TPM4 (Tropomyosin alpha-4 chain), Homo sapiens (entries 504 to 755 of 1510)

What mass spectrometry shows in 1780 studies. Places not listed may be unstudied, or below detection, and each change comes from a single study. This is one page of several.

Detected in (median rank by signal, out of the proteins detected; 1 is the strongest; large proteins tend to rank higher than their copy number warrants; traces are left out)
- sensorimotor cortex  #270 of 3200 (1 study)
- iPSC-derived microglia  #340 of 4800 (4 studies, 77 to 980)
- vestibular schwannoma  #110 of 530 (1 study)
- HaCaT cells (Homo sapiens with Human alphaherpesvirus 1)  #370 of 5800 (1 study)
- bone marrow leukemic blasts  #230 of 2200 (1 study)
- cerebellar cortex  #170 of 1100 (2 studies, 130 to 200)
- kidney tubules  #340 of 5000 (1 study)
- A549-ACE2 cells  #370 of 5700 (3 studies, 340 to 800)
- HBEC3-KT cells  #340 of 4600 (1 study)
- A375R cells  #370 of 5600 (1 study)
- ChiPS4 cells  #310 of 3900 (1 study)
- HEK293T cells (Homo sapiens with Severe acute respiratory syndrome coronavirus 2)  #360 of 5200 (1 study)
- sural nerve  #150 of 920 (1 study)
- MCF10A cells  #290 of 3400 (11 studies, middle half 200 to 400)
- A431 cells  #390 of 6200 (4 studies, 150 to 520)
- LGG275 astrocytoma cells  #370 of 5300 (1 study)
- exocrine pancreas parenchyma  #250 of 2500 (1 study)
- bone marrow plasma cells  #320 of 3900 (1 study)
- Purkinje cells  #300 of 3400 (1 study)
- iPSC-derived neural stem cells  #200 of 1500 (1 study)
- ReN-derived astrocytes  #250 of 2300 (1 study)
- iPSC-derived neural stem cells (Homo sapiens with Zika virus)  #200 of 1500 (1 study)
- H292 cells  #210 of 1700 (1 study)
- WM989-A6-G3 cells  #88 of 280 (1 study)
- skeletal muscle myotubes  #300 of 3400 (2 studies, 79 to 530)
- BxPC-3 cells  #300 of 3300 (3 studies, 200 to 510)
- tumor  #410 of 6200 (1 study)
- A549-ACE2 cells (Homo sapiens with Severe acute respiratory syndrome coronavirus 2)  #400 of 5700 (3 studies, 260 to 780)
- HGEK-16 gingival keratinocytes (Homo sapiens with Aggregatibacter aphrophilus with Aggregatibacter actinomycetemcomitans)  #300 of 3300 (1 study)
- MOLM-13 cells  #400 of 5800 (3 studies, 240 to 960)
- mammary gland  #160 of 950 (1 study)
- SW1463 cells  #490 of 8600 (1 study)
- glioblastoma cells  #380 of 5000 (6 studies, 140 to 1100)
- skin  #240 of 2000 (15 studies, middle half 130 to 390)
- tubulointerstitium  #190 of 1300 (1 study)
- IGROV1 cells  #380 of 5200 (1 study)
- epithelial cells  #290 of 2900 (1 study)
- HFFF2 cells  #440 of 6700 (1 study)
- SK-MEL-28 cells  #450 of 7000 (2 studies, 250 to 660)
- pancreatic cancer cell lines  #320 of 3500 (1 study)
- fibroblasts (Homo sapiens with human cytomegalovirus)  #440 of 6600 (1 study)
- HGEK-16 gingival keratinocytes  #300 of 3100 (1 study)
- HepG2 cells  #420 of 6000 (20 studies, middle half 300 to 1100)
- cerebral organoids  #410 of 5700 (8 studies, middle half 320 to 720)
- THP-1 macrophages (Homo sapiens with Vaccinia virus)  #460 of 7200 (1 study)
- lung tumor  #380 of 4700 (5 studies, 72 to 1400)
- ascending colon  #260 of 2300 (1 study)
- A549-ACE2 cells (Homo sapiens with Severe acute respiratory syndrome-related coronavirus)  #420 of 5700 (1 study)
- WI-38 cells  #280 of 2500 (1 study)
- SK-N-BE(2) cells (Homo sapiens with Human alphaherpesvirus 3)  #410 of 5600 (1 study)
- HPAC cells  #270 of 2400 (3 studies, 130 to 620)
- PeTa cells  #340 of 3700 (1 study)
- coronary artery  #170 of 880 (1 study)
- substantia nigra  #390 of 4800 (3 studies, 100 to 970)
- HLE-B3 cells  #380 of 4600 (1 study)
- brain  #380 of 4500 (4 studies, 200 to 1100)
- lymphoblastoid cells  #340 of 3600 (2 studies, 260 to 420)
- iPSC-derived neural stem cells (Homo sapiens with Dengue virus)  #220 of 1500 (1 study)
- CD4+CCR6+ T cells  #400 of 5000 (1 study)
- synovial membrane  #480 of 7000 (1 study)
- podocytes  #300 of 2700 (2 studies, 25 to 570)
- HCT116 cells  #410 of 5100 (34 studies, middle half 300 to 750)
- SK-N-BE(2) cells  #470 of 6600 (2 studies, 350 to 590)
- HaCaT cells  #280 of 2300 (10 studies, middle half 120 to 360)
- esophageal epithelium  #290 of 2500 (1 study)
- BE(2)-C cells  #430 of 5400 (2 studies, 340 to 520)
- AML blasts  #450 of 5800 (2 studies, 280 to 610)
- leukemic stem/progenitor cells  #520 of 7800 (1 study)
- EOL-1 cells  #450 of 5900 (1 study)
- glioblastoma tumor  #330 of 3100 (1 study)
- NCI-H23 cells  #430 of 5400 (2 studies, 60 to 810)
- H1688 cells  #280 of 2200 (1 study)
- small intestine epithelium  #180 of 890 (1 study)
- 1BR3-hTERT cells  #510 of 7400 (1 study)
- Huh7 cells (Homo sapiens with SARS coronavirus)  #480 of 6500 (1 study)
- HEL92.1.7 cells  #460 of 5800 (1 study)
- cervix  #130 of 460 (1 study)
- liver  #420 of 4700 (20 studies, middle half 280 to 760)
- HGEK-16 gingival keratinocytes (Homo sapiens with Aggregatibacter aphrophilus)  #350 of 3300 (1 study)
- kidney stone  #120 of 400 (1 study)
- pancreatic duct-like organoids  #440 of 5200 (2 studies, 120 to 760)
- ileum  #370 of 3500 (1 study)
- pericytes (Homo sapiens with Severe acute respiratory syndrome coronavirus 2)  #500 of 6500 (1 study)
- SK-MEL-239 cells  #430 of 4700 (1 study)
- Expi293F cells  #360 of 3400 (1 study)
- craniopharyngioma  #380 of 3600 (1 study)
- CFPAC-1 cells  #290 of 2200 (2 studies, 270 to 310)
- giant cell tumor of bone cells  #530 of 7000 (1 study)
- hippocampal graft (Homo sapiens with Mus musculus)  #550 of 7600 (1 study)
- HEK293 cells  #490 of 5900 (48 studies, middle half 240 to 830)
- entorhinal cortex  #440 of 4800 (1 study)
- 22Rv1 cells  #450 of 5100 (8 studies, middle half 240 to 1400)
- colorectal cancer organoids  #500 of 6200 (3 studies, 210 to 720)
- memory T cells  #470 of 5500 (1 study)
- iPSC-derived cardiomyocyte differentiation culture  #420 of 4400 (1 study)
- MelJuSo cells  #450 of 5000 (2 studies, 150 to 760)
- cerebral thrombus  #150 of 530 (1 study)
- NCI-H1568 cells  #540 of 7200 (1 study)
- ERα-CALUX cells  #440 of 4700 (1 study)
- mitral valve  #280 of 1900 (2 studies, 150 to 400)
- saliva  #160 of 640 (6 studies, 130 to 230)
- MSTO-211H spheroids  #120 of 360 (1 study)
- OSU-CLL cells  #190 of 840 (1 study)
- jejunal enterocytes  #500 of 6200 (1 study)
- colon mucosa  #370 of 3300 (3 studies, 110 to 790)
- dental plaque (microbial community with Homo sapiens)  #320 of 2500 (1 study)
- GP2d cells  #510 of 6200 (1 study)
- decidua  #280 of 1900 (1 study)
- iPSC-derived cardiac cells  #540 of 6800 (1 study)
- medulloblastoma  #570 of 7700 (2 studies, 450 to 700)
- pancreatic islets  #450 of 4700 (3 studies, 26 to 670)
- tear fluid  #320 of 2400 (7 studies, 74 to 620)
- T-ALL cells  #460 of 4800 (2 studies, 390 to 520)
- gingival epithelial cells  #220 of 1100 (1 study)
- MIA PaCa-2 cells  #470 of 5100 (13 studies, middle half 360 to 950)
- frontal cortex  #390 of 3500 (6 studies, 89 to 1400)
- SK-BR-3 cells  #500 of 5600 (3 studies, 42 to 2200)
- circulating osteoprogenitor cells  #360 of 2900 (1 study)
- iPSC-derived endothelial cells  #560 of 6700 (1 study)
- OE33 cells  #460 of 4600 (2 studies, 260 to 660)
- NBL-S cells  #420 of 3900 (1 study)
- NT2-D1 cells  #470 of 4800 (1 study)
- pericytes (Homo sapiens with Human immunodeficiency virus 1 with Severe acute respiratory syndrome coronavirus 2)  #550 of 6500 (1 study)
- cardiac organoids  #500 of 5200 (2 studies, 400 to 600)
- Hs 766T cells  #340 of 2400 (2 studies)
- gastric tumor tissue  #270 of 1500 (1 study)
- epiretinal membrane  #240 of 1200 (1 study)
- RKO cells  #500 of 5200 (9 studies, middle half 260 to 710)
- kidney  #360 of 2700 (10 studies, middle half 190 to 480)
- skeletal muscle  #330 of 2300 (14 studies, middle half 94 to 950)
- embryonic stem cells  #590 of 7100 (6 studies, 200 to 1300)
- naive pluripotent stem cells  #460 of 4300 (1 study)
- type 1 skeletal muscle fibers  #300 of 1900 (1 study)
- 2102Ep cells  #400 of 3200 (1 study)
- kidney cortex  #390 of 3100 (3 studies, 220 to 680)
- A549-hACE2 cells (Homo sapiens with Severe acute respiratory syndrome coronavirus 2)  #580 of 6700 (1 study)
- LS174T cells  #490 of 4700 (2 studies, 160 to 820)
- PL-21 cells  #540 of 5700 (1 study)
- naive B cells  #410 of 3300 (2 studies, 390 to 430)
- iPSC-derived dopaminergic neurons  #670 of 8800 (1 study)
- myocardium  #380 of 2800 (1 study)
- pancreas  #430 of 3600 (6 studies, 23 to 1000)
- perirhinal cortex  #510 of 4900 (1 study)
- pluripotent stem cells  #550 of 5600 (1 study)
- brain capillary  #140 of 390 (1 study)
- kidney tubulointerstitium  #600 of 6800 (1 study)
- nasal mucosa  #360 of 2400 (2 studies, 150 to 570)
- Hep3B2.1-7 cells  #590 of 6600 (1 study)
- HEK293T cells (Homo sapiens with Human immunodeficiency virus 1)  #210 of 800 (1 study)
- soleus muscle  #500 of 4700 (2 studies, 110 to 890)
- HEK293 Flp-In cells  #670 of 8400 (1 study)
- HEK293A cells  #490 of 4400 (1 study)
- intracranial artery  #150 of 420 (1 study)
- HEK293T cells  #540 of 5300 (46 studies, middle half 300 to 920)
- B cells  #400 of 2900 (3 studies, 340 to 1100)
- MKN cells  #350 of 2200 (1 study)
- A549-hACE2 cells  #610 of 6700 (1 study)
- vertebral bone  #140 of 360 (1 study)
- QBI-293 cells  #620 of 7000 (1 study)
- CuFi-5 cells  #460 of 3700 (1 study)
- bronchoalveolar lavage fluid  #320 of 1800 (5 studies, 210 to 940)
- brainstem  #480 of 4000 (1 study)
- C1R cells  #360 of 2200 (1 study)
- brain parenchyma  #180 of 570 (1 study)
- chronic lymphocytic leukemia cells  #480 of 3800 (3 studies, 66 to 620)
- UPMD2 cells  #430 of 3200 (1 study)
- left ventricle  #550 of 5000 (5 studies, 87 to 1600)
- WaGa cells (Homo sapiens with Merkel cell polyomavirus)  #500 of 4200 (1 study)
- telencephalic organoids  #600 of 5900 (1 study)
- KBM-7 cells  #680 of 7500 (1 study)
- KM12 cells  #640 of 6700 (1 study)
- skin tumor  #460 of 3500 (2 studies, 340 to 580)
- Caco-2 cells (Homo sapiens with Severe acute respiratory syndrome coronavirus 2)  #560 of 5100 (4 studies, 97 to 890)
- LNCaP AI cells  #640 of 6700 (1 study)
- patient-derived tumoroids  #640 of 6600 (1 study)
- Flp-In 293 cells  #690 of 7700 (1 study)
- THP-1 cells  #540 of 4600 (18 studies, middle half 210 to 1200)
- medulloblastoma tumor  #720 of 8300 (1 study)
- exhaled breath condensate  #130 of 270 (1 study)
- BT-474 cells  #610 of 5800 (4 studies, 110 to 3000)
- bronchoalveolar lavage fluid (Homo sapiens with Severe acute respiratory syndrome coronavirus 2)  #220 of 720 (1 study)
- exocrine pancreas  #610 of 5800 (2 studies, 72 to 1100)
- Huh7 xenograft tumor (Homo sapiens with Mus musculus)  #540 of 4400 (1 study)
- organotypic epidermis  #660 of 6700 (1 study)
- HAP1 cells  #690 of 7000 (11 studies, middle half 300 to 1400)
- iPS cells  #480 of 3400 (5 studies, 58 to 710)
- pancreatic cancer cells  #660 of 6300 (3 studies, 330 to 2100)
- cancer cell lines  #690 of 6900 (2 studies, 510 to 870)
- Caco-2 cells  #580 of 4900 (6 studies, 77 to 1700)
- Huh7 cells (Homo sapiens with MERS coronavirus)  #690 of 6900 (1 study)
- VL-17A cells  #650 of 6100 (1 study)
- CD4+ CAR-T cells  #600 of 5100 (1 study)
- N/TERT-1 keratinocytes  #700 of 6900 (1 study)
- GSC456 glioblastoma stem cells  #710 of 7000 (1 study)
- Ewing sarcoma xenograft tumors (Homo sapiens with Mus musculus)  #630 of 5600 (1 study)
- olfactory bulb  #470 of 3000 (2 studies, 350 to 580)
- MDA-MB-415 cells  #540 of 4000 (1 study)
- BT-549 cells  #660 of 5900 (4 studies, 21 to 2400)
- U-937 cells  #600 of 4900 (7 studies, 65 to 1700)
- lymph node  #380 of 2000 (1 study)
- SUIT-2 cells  #410 of 2300 (2 studies, 370 to 450)
- OCI-AML5 cells  #660 of 5900 (1 study)
- hippocampus  #560 of 4100 (4 studies, 180 to 730)
- VCaP cells  #680 of 6300 (2 studies, 390 to 980)
- ME-1 cells  #660 of 5800 (1 study)
- brown adipocytes  #480 of 3100 (1 study)
- K562 cells  #680 of 6100 (19 studies, middle half 200 to 1200)
- cultured cancer cells  #800 of 8300 (1 study)
- meninges  #460 of 2800 (2 studies, 130 to 790)
- PL45 cells  #440 of 2500 (1 study)
- myospheres  #440 of 2500 (1 study)
- induced neurons  #700 of 6400 (5 studies, 320 to 1300)
- HGEK-16 gingival keratinocytes (Homo sapiens with Aggregatibacter actinomycetemcomitans)  #510 of 3300 (1 study)
- type 2 skeletal muscle fibers  #390 of 1900 (1 study)
- iPSC-derived retinal pigment epithelium  #780 of 7600 (1 study)
- MDA-MB-468 cells  #710 of 6200 (4 studies, 97 to 1400)
- cerebral cortex  #610 of 4600 (6 studies, 140 to 1000)
- right atrium  #660 of 5200 (2 studies, 630 to 680)
- colon cancer cells  #710 of 6100 (1 study)
- cardiac microtissue  #520 of 3300 (1 study)
- left atrium  #670 of 5300 (1 study)
- SiHa cells  #350 of 1400 (1 study)
- HCC1937 cells  #590 of 4100 (1 study)
- duodenum  #340 of 1300 (2 studies, 170 to 500)
- T2 cells  #630 of 4700 (1 study)
- pericytes  #740 of 6500 (1 study)
- BJ fibroblasts  #460 of 2500 (1 study)
- left ventricle myocardium  #480 of 2700 (3 studies, 470 to 1100)
- C-33 A cells  #340 of 1400 (1 study)
- skull bone marrow  #620 of 4300 (1 study)
- heart  #490 of 2800 (5 studies, 36 to 950)
- RC-K8 cells  #830 of 7800 (1 study)
- Merkel cell carcinoma xenograft tumor (Homo sapiens with Mus musculus)  #990 of 11000 (1 study)
- UPMM2 cells  #520 of 3000 (1 study)
- hTERT-BJ-5ta fibroblasts  #460 of 2300 (1 study)
- THP-1 cells (Homo sapiens with Semliki Forest virus)  #680 of 4900 (1 study)
- abdominal aorta  #240 of 600 (1 study)
- ALL-SIL cells  #560 of 3300 (1 study)
- CA1 region of hippocampus  #710 of 5300 (1 study)
- MCF7 and T47D cells  #840 of 7400 (1 study)
- CD34+ hematopoietic stem/progenitor cells  #810 of 7000 (1 study)
- bladder cancer cell lines  #680 of 4900 (1 study)
- U2OS cells  #680 of 4800 (20 studies, middle half 440 to 1300)
- A673 cells  #760 of 5900 (2 studies, 680 to 830)
- sputum  #370 of 1400 (4 studies, 160 to 1500)
- MV4-11 cells  #790 of 6300 (6 studies, 150 to 1300)
- iPSC-derived cortical neurons  #740 of 5500 (2 studies, 460 to 1000)
- outer annulus fibrosus  #390 of 1500 (1 study)
- MKL-1 cells (Homo sapiens with Merkel cell polyomavirus)  #630 of 3900 (1 study)
- NUGC cells  #480 of 2200 (1 study)
- stem cell-derived cardiomyocyte aggregates  #630 of 4000 (1 study)
- red blood cells  #240 of 550 (3 studies, 45 to 590)